## Rab17 (Ras-related protein Rab-17), Mus musculus [P35292]

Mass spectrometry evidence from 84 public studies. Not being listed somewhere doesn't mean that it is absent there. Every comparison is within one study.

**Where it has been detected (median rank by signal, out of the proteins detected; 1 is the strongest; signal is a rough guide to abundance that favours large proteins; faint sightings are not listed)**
- saliva | #450 of 2200 (1 study)
- kidney tubules | #2000 of 6100 (2 studies, 1800 to 2200)
- late 2-cell embryo | #2200 of 5200 (2 studies, 2000 to 2500)
- kidney | #2400 of 5800 (18 studies, middle half 2200 to 3000)
- hepatocytes | #2800 of 7100 (2 studies, 2500 to 3000)
- submandibular gland | #2000 of 3900 (1 study)
- fetal liver HSPCs | #1900 of 3300 (1 study)
- MII oocytes | #2400 of 5200 (2 studies, 2000 to 2800)
- late 1-cell embryo | #2400 of 5200 (2 studies, 1900 to 3000)
- small intestine epithelium | #2200 of 4200 (2 studies, 1900 to 2500)
- cancer-associated fibroblasts | #2600 of 5500 (1 study)
- ileum | #2800 of 6100 (1 study)
- glomerulus | #2900 of 6200 (2 studies, 1800 to 4000)
- sublingual gland | #2400 of 3900 (1 study)
- hepatoma cells | #3700 of 8600 (1 study)
- brain | #3100 of 5900 (5 studies, 2400 to 5900)
- liver | #3200 of 6000 (38 studies, middle half 2500 to 3600)
- intestine | #3700 of 7600 (3 studies, 1100 to 4200)
- small intestine | #3800 of 6900 (1 study)
- jejunum | #4400 of 7600 (2 studies, 2900 to 5900)
- Hepa 1-6 cells | #4700 of 7800 (1 study)
- colon epithelial cells | #4900 of 7700 (1 study)
- colon | #5000 of 7500 (1 study)
- glomeruli | #6400 of 9700 (1 study)

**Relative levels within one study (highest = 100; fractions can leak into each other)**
- liver 100, kidney 81, brain 35

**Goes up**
- germline Ucp1 knockout vs wild type — brown adipose tissue of adult mice — 2x (n=8)
- differentiated enterocyte-like state (Wnt inhibition with IWP-2) vs crypt-like state (Wnt stimulation with CHIR99021) — mini-gut organoids grown from mouse Lgr5+ intestinal stem cells in Matrigel — 6.5x (n=3)
- differentiated (Wnt inhibition, IWP-2) vs crypt-like (Wnt stimulation, CHIR99021) — mini-gut organoids grown in Matrigel from mouse Lgr5+ intestinal stem cells — 6.6x (n=3)
- 4 weeks vs 1 week of age — kidney of C57BL/6J mice — 1.8x (n=10)
- NPLC0393 vs no NPLC0393, both with CCl4 — liver of male C57BL/6 mice — 1.3x (n=3)
- hepatocyte Tsc1 knockout vs wild type — livers of adult female mice after 24 h fasting — 1.4x (n=4)
- hepatocyte Tsc1 knockout with RagA GTP vs wild type — livers of adult female mice after 24 h fasting — 1.3x (n=4)
- p62 T352A knock-in vs p62 wild type, both with hepatocyte Atg7 knockout — cytoplasmic fraction of livers from 3-month-old C57BL/6 mice — 1.5x
- C26 tumour-bearing cachexia vs PBS control, both vehicle-treated — liver of adult male CD2F1 mice — 1.9x (n=4)

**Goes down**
- wild-type C. rodentium-attached cells (6 dpi) vs uninfected — EpCAM+ colonic epithelial cells sorted from distal colon of C57BL/6 mice — 1.8x (n=3)
- CRM12 C. rodentium-attached cells (6 dpi) vs uninfected — EpCAM+ colonic epithelial cells sorted from distal colon of C57BL/6 mice — 1.8x (n=3)
- CDAHFD vs regular chow — liver of mice — 2.8x (n=6)
- hepatocyte-specific Atg7 knockout vs control — cytoplasmic fraction of livers from 3-month-old C57BL/6 mice — 1.6x
- Ndufs4 knockout vs non-targeting control — allograft tumors of mouse melanoma cells grown in C57BL/6 mice — 2.2x (n=4)

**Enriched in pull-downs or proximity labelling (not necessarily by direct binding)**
- LysoTag (L+) lysosome IP vs control (L-) IP — lysosome immunoprecipitates from liver of adult mice — 38x (n=3)

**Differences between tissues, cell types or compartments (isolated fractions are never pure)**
- kidney vs brain — Mus musculus — 2.3x higher (n=2)
- kidney vs liver, ZT4 — Mus musculus nuclear extract — 2.7x higher (n=3)
- kidney vs liver, ZT7 — Mus musculus nuclear extract — 3.3x higher (n=3)
- liver vs brain — Mus musculus — 2.9x higher (n=2)